== Membrane protein insertase YidC (yidC) in Yersinia pestis ==

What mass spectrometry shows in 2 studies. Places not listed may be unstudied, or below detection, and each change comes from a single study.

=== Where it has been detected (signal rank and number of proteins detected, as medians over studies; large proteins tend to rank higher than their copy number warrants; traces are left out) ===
• flea proventriculus (Yersinia pestis with Xenopsylla cheopis)	#210 of 1300 (1 study)
• cultured cells	#320 of 1600 (1 study)

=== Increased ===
• Yersinia pestis KIM10+ grown in LB broth at 37 °C to mid-exponential phase | hdfR deletion vs wild type, grown at 37 °C | 2x (n=5)